**Xenopus laevis Uncharacterized protein LOC414454 isoform X3 (MGC83104)**

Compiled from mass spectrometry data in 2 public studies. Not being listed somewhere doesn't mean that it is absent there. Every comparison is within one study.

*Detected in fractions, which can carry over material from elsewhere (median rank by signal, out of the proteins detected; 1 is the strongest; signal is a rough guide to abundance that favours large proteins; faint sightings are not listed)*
  egg extract, chromatin — no. 130 of 1100 (2 studies, 80 to 180)

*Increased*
  sperm chromatin re-isolated from Xenopus laevis egg extract; UV-C irradiated DNA vs untreated DNA: 3.7x (n=4)
  chromatin-bound proteins from sperm chromatin incubated in Xenopus laevis egg extract; UV-C (2000 J/m2) treated vs untreated sperm chromatin, both in mock-depleted extract: 2.8x (n=4)

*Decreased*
  chromatin-bound proteins from sperm chromatin incubated in Xenopus laevis egg extract; Polk depletion vs mock depletion, on UV-C treated sperm chromatin: 17x (n=4)

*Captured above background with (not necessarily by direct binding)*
  antibody pull-downs from Xenopus laevis egg extract; SCAI-N antibody pull-down vs control IgG: quantified only in SCAI-N (n=4)
  antibody pull-downs from Xenopus laevis egg extract; SCAI-C antibody pull-down vs control IgG: quantified only in SCAI-C (n=4)